**Prkce Protein kinase C epsilon type in Mus musculus**

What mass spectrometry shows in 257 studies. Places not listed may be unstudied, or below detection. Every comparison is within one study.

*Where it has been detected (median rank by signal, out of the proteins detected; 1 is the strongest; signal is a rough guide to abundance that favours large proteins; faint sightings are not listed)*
• prefrontal cortex	no. 430 of 5600 (4 studies, 260 to 520)
• cultured hippocampal neurons	no. 410 of 4400 (1 study)
• thalamus	no. 480 of 5200 (2 studies, 280 to 670)
• hippocampus	no. 510 of 4100 (46 studies, middle half 400 to 750)
• midbrain	no. 660 of 5100 (1 study)
• MIN6 cells	no. 860 of 8300 (1 study)
• frontal cortex	no. 700 of 5400 (2 studies, 520 to 880)
• striatum	no. 670 of 4700 (11 studies, middle half 540 to 780)
• cerebral cortex	no. 680 of 4400 (16 studies, middle half 430 to 960)
• hippocampal neurons	no. 900 of 7300 (2 studies, 660 to 1100)
• olfactory bulb	no. 660 of 3600 (3 studies, 380 to 1400)
• cortex	no. 560 of 2500 (5 studies, 250 to 2900)
• corpus callosum	no. 790 of 5100 (2 studies, 540 to 1000)
• brain	no. 760 of 4400 (46 studies, middle half 510 to 1100)
• ventral tegmental area	no. 670 of 3200 (1 study)
• hippocampal graft (Homo sapiens with Mus musculus)	no. 1100 of 7600 (1 study)
• hippocampal CA pyramidal cell layer	no. 790 of 3800 (1 study)
• dentate gyrus granule cell layer	no. 810 of 3700 (1 study)
• cortico-hippocampal neurons	no. 830 of 3800 (1 study)
• cortical neurons (Mus musculus with West Nile virus)	no. 950 of 4800 (1 study)
• medial prefrontal cortex	no. 720 of 2400 (1 study)
• caudate putamen	no. 570 of 1500 (1 study)
• mixed forebrain culture	no. 920 of 3300 (1 study)
• mast cells	no. 1300 of 6600 (1 study)
• nucleus accumbens	no. 700 of 1700 (4 studies, 590 to 960)
• hypothalamus	no. 1100 of 3900 (9 studies, middle half 790 to 1300)
• cortical neurons	no. 1200 of 5200 (8 studies, middle half 750 to 1500)
• dentate gyrus	no. 1200 of 3800 (2 studies, 1100 to 1200)
• motor cortex	no. 880 of 2100 (1 study)
• primary neurons	no. 2000 of 9200 (1 study)
• forebrain excitatory neurons	no. 1400 of 4700 (1 study)
• kidney glomerulus	no. 2000 of 8800 (1 study)
• medial forebrain bundle	no. 820 of 1500 (1 study)
• forebrain	no. 1500 of 4700 (2 studies, 780 to 2200)
• ventral mesencephalon	no. 820 of 1500 (1 study)
• cerebellum	no. 1300 of 3600 (11 studies, middle half 990 to 2100)
• hippocampal slice culture	no. 950 of 1800 (1 study)
• fetal liver HSPCs	no. 1600 of 3800 (1 study)
• liver endothelial cells	no. 1700 of 4100 (1 study)
• B cells	no. 2200 of 6800 (2 studies, 2100 to 2300)
• neural retina	no. 2100 of 6200 (2 studies, 1900 to 2400)
• circle of Willis	no. 1800 of 4000 (1 study)
• liver sinusoidal endothelial cells	no. 2400 of 6500 (1 study)
• tenocytes	no. 2400 of 6200 (1 study)
• glomeruli	no. 3000 of 9700 (1 study)
• femur	no. 2400 of 6200 (1 study)
• retina	no. 2100 of 4500 (9 studies, middle half 1400 to 2800)
• Purkinje cells	no. 1600 of 2600 (1 study)
• colon	no. 3000 of 8800 (1 study)
• forearm bone	no. 2600 of 6400 (1 study)
• pelvis	no. 2600 of 6100 (1 study)
• marginal zone B cells	no. 2400 of 4900 (1 study)
• splenic marginal zone B cells	no. 2400 of 4900 (1 study)
• glomerular endothelial cells	no. 2100 of 4000 (1 study)
• peripheral nerve	no. 1900 of 2900 (1 study)
• spinal cord	no. 2500 of 5300 (2 studies, 2200 to 2900)
• glomerulus	no. 2800 of 6300 (3 studies, 2700 to 5100)
• embryonic cerebral cortex	no. 2800 of 6200 (2 studies, 2400 to 3200)
• dorsal root ganglion	no. 3400 of 7900 (3 studies, 1300 to 3400)
• heart left ventricle	no. 2800 of 5100 (2 studies, 2700 to 2800)
• kidney	no. 3300 of 7000 (4 studies, 730 to 4000)
• microglia	no. 3100 of 6000 (4 studies, 1500 to 4700)
• inhibitory forebrain neurons	no. 2500 of 3800 (1 study)
• lung	no. 3600 of 7400 (8 studies, middle half 2500 to 4000)
• spinal cord stem cell cultures	no. 3700 of 7700 (1 study)
• pancreatic islets	no. 4000 of 8400 (3 studies, 3600 to 4500)
• calvaria	no. 3000 of 4600 (1 study)
• brown adipose tissue	no. 3700 of 6000 (4 studies, 1400 to 5200)
• embryonic fibroblasts	no. 4300 of 8000 (4 studies, 1700 to 5500)
• NSC-34 cells	no. 3800 of 6300 (1 study)
• spleen B cells	no. 3700 of 5900 (2 studies, 2900 to 4500)
• neocortex	no. 3600 of 5100 (1 study)
• cortical astrocytes	no. 4300 of 6500 (1 study)
• subcutaneous adipose tissue	no. 5100 of 8700 (1 study)
• gonadal adipose tissue	no. 4400 of 6400 (1 study)
• thymus	no. 5000 of 8000 (1 study)
• sciatic nerve	no. 4700 of 7000 (3 studies, 3100 to 4900)
• visceral adipose tissue	no. 5500 of 8700 (1 study)
• gonadal white adipocytes	no. 5200 of 7600 (1 study)
• podocytes	no. 5100 of 7400 (1 study)
• pancreas	no. 5400 of 7900 (1 study)
• hepatoma cells	no. 5900 of 8600 (1 study)

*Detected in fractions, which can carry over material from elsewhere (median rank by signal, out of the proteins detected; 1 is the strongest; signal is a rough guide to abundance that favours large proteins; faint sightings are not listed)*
• hippocampus, cytosol	no. 410 of 7800 (1 study)
• brain, myelin	no. 190 of 1300 (2 studies, 98 to 270)
• hippocampus, autophagic vesicles	no. 250 of 1800 (1 study)
• cerebral cortex, synaptoneurosomes	no. 550 of 8600 (1 study)
• brain and spinal cord, myelin	no. 410 of 4400 (1 study)
• cerebral cortex, cytosol	no. 630 of 8200 (1 study)
• hippocampus, FACS-sorted mossy fiber synaptosomes	no. 390 of 2400 (1 study)
• forebrain, integral membranes	no. 390 of 1900 (1 study)
• brain, synaptoneurosomes	no. 580 of 4300 (1 study)
• striatum, synaptosomes	no. 920 of 7800 (1 study)
• brain, synaptic vesicles	no. 600 of 3100 (1 study)
• cerebral cortex, synaptosomes	no. 910 of 6400 (2 studies, 720 to 1100)
• hippocampus, synaptosomes	no. 790 of 4900 (4 studies, 330 to 1300)
• brain, synaptosomes	no. 490 of 1800 (1 study)
• hippocampus, P2 membrane fraction	no. 640 of 2900 (1 study)
• inferior colliculus, synaptosome-enriched P2 fraction	no. 850 of 4700 (1 study)
• frontal cortex, synaptosomes	no. 730 of 3000 (1 study)
• synaptosomes	no. 740 of 3000 (1 study)
• cortical neuron neurites, neurites	no. 960 of 4500 (1 study)
• brain, membranes	no. 1000 of 4300 (2 studies, 920 to 1100)
• cortical neuron soma, soma	no. 1400 of 5800 (1 study)

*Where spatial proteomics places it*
• plasma membrane	cortical neurons, primary neurons

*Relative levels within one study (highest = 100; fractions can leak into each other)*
• brain 100, kidney 23, liver 17
• hippocampus 100, cerebral cortex 75, cerebellum 35
• brain 100, liver 13, kidney 12
• brain 100, lung 13, gonadal adipose tissue 9, subcutaneous white adipose tissue 8, down to kidney 4
• dorsal spinal cord 100, sciatic nerve 86, dorsal root ganglion 77
• hippocampus 100, septum 77, frontal cortex 72, striatum 64, down to cerebellum 27

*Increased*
• Myc knockout vs control, in splenic follicular B cells from mice, sorted and activated in culture with anti-IgM and IL-4 for 24 h: 1.9x (n=3)
• IgE and IL-33 vs untreated, in cultured primary mouse mast cells: 1.7x (n=4)
• tirapazamine-resistant subline (kept in 5 µM tirapazamine) vs parental line, in mouse MH22a hepatoma cells: 1.6x (n=3)
• E15.5 vs E14, in neocortex lysate of CD-1 mice: 4.9x (n=3)
• P0 vs E17, in neocortex lysate of CD-1 mice: 1.8x (n=3)

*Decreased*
• LPS + IL-4 stimulation vs naive, in primary B cells from mouse lymph nodes, activated in culture: 1.6x (n=3)
• activated vs naive, in primary B cells from mouse lymph nodes: 2.1x (n=3)
• LPS and IL-4 (24 h) vs naive, in CD19+ B cells sorted from lymph nodes of adult C57BL/6 mice: 1.8x (n=3)
• anti-CD40 + IL-4 (40 h) vs naive, in B cells purified from lymph nodes of adult C57BL/6 mice: 2.1x (n=3)
• anti-IgM (40 h) vs naive, in B cells purified from lymph nodes of adult C57BL/6 mice: 1.7x (n=3)
• anti-IgM + anti-CD40 (40 h) vs naive, in B cells purified from lymph nodes of adult C57BL/6 mice: 1.7x (n=3)
• anti-IgM + anti-CD40 + IL-4 (40 h) vs naive, in B cells purified from lymph nodes of adult C57BL/6 mice: 2.8x (n=3)
• wild-type C. rodentium-attached cells (6 dpi) vs uninfected, in EpCAM+ colonic epithelial cells sorted from distal colon of C57BL/6 mice: 1.4x (n=3)
• medium from Atg7 knockout adipocytes vs medium from wild type adipocytes, both on high-fat diet, in medium conditioned for 24 h by gonadal white adipose tissue adipocytes from high-fat-diet-fed mice: 1.9x (n=4)
• wild-type Citrobacter rodentium infection vs uninfected, in intestinal epithelial cells isolated from the colon of mice: 1.5x (n=2)
• bleomycin-induced fibrosis at day 28 vs healthy day 0, in lung tissue of mice: 2x (n=4)
• bleomycin (21 days) vs PBS, in wild type, in lung of adult C57BL/6J mice: 1.4x (n=3)
• beta-cell Vps41 knockout vs floxed control, in pancreatic islets of female mice: 1.7x (n=3)
• Pkp2 conditional knockout vs control, in right ventricle of mice: 1.5x (n=5)
• R6/2 vs non-carrier, both with astrocyte-targeted ZFP, in striatum of mice: 1.5x (n=3)

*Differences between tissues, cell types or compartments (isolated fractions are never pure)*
• MoVes vs small EVs, in extracellular vesicles from mouse 4T1 breast cancer cells: 18x higher (n=3)
• MoVes vs large EVs, in extracellular vesicles from mouse 4T1 breast cancer cells: 7.7x higher (n=3)
• brain capillary fraction vs whole brain lysate, in Mus musculus: 3.7x lower (n=4)
• isolated brain endothelial cells vs full brain tissue, in Mus musculus: 160x lower (n=4)
• cerebellum vs hippocampus, males, in Mus musculus synaptic membranes: 1.6x lower (n=4)
• cerebellum vs frontal cortex, in Mus musculus: 2.7x lower (n=8)
• cranial vs spinal motor neurons, both untreated at 0 h, in Mus musculus: 2.3x higher (n=2)
• kidney vs brain, in Mus musculus: 4.4x lower (n=2)
• kidney vs brain, in Mus musculus: 8.6x lower (n=2)
• liver vs brain, in Mus musculus: 6x lower (n=2)
• liver vs brain, in Mus musculus: 7.9x lower (n=2)
• lung vs liver, ZT7, in Mus musculus nuclear extract: 2.9x higher (n=3)
• lung vs liver, ZT10, in Mus musculus nuclear extract: 2.7x higher (n=3)
• podocytes vs endothelial cells, in Mus musculus: 1.9x lower (n=5)

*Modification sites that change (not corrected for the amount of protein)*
• S316 phosphorylation (P16054): pilocarpine-induced status epilepticus vs mock treatment, both 4 h after, diazepam given to both, in hippocampus of adult male C57BL/6N mice: 1.3x lower (n=4)
• S329 phosphorylation (P16054): JAK2 V617F vs wild-type JAK2, both untreated, in mouse Ba/F3 pro-B cells expressing JAK2: 2.2x higher (n=4)
• S329 phosphorylation (P16054): EPO vs untreated, wild-type JAK2, in mouse Ba/F3 pro-B cells expressing JAK2: 1.6x higher (n=4)
• S337 phosphorylation (P16054): Ybx1 shRNA knockdown vs non-targeting shRNA, in mouse Ba/F3 pro-B cells expressing JAK2 V617F: 3.9x higher (n=4)
• S337 phosphorylation (P16054): HBSS starvation (1 h) vs fed DMEM, in ULK1-re-expressing cells, in ULK1/ULK2 double knockout mouse embryonic fibroblasts: 1.8x higher (n=5)
• S339 phosphorylation (P16054): pilocarpine-induced status epilepticus vs mock treatment, both 4 h after, diazepam given to both, in hippocampus of adult male C57BL/6N mice: 1.3x lower (n=4)
• S350 phosphorylation (P16054): JAK2 V617F vs wild-type JAK2, both untreated, in mouse Ba/F3 pro-B cells expressing JAK2: 1.7x higher (n=4)
• S368 phosphorylation (P16054): TNF vs untreated, both unstimulated, in mouse 3T3-L1 adipocytes differentiated in culture: 1.9x lower (n=4)
• S729 phosphorylation (P16054): P301S (PS19) tauopathy model vs wild type, in brain (anterior left hemisphere) of mice: 1.6x lower (n=4)
• T710 phosphorylation (P16054): P301S (PS19) tauopathy model vs wild type, in brain (anterior left hemisphere) of mice: 2.1x lower (n=4)
• T710 phosphorylation (P16054): day 3 vs day 1 after plating, Erk1 R84H, in mouse NIH3T3 cell clones stably expressing human Erk1: 2.7x higher (n=3)
• T710 phosphorylation (P16054): day 3 vs day 1 after plating, Erk1 R84S, in mouse NIH3T3 cell clones stably expressing human Erk1: 2.7x higher (n=3)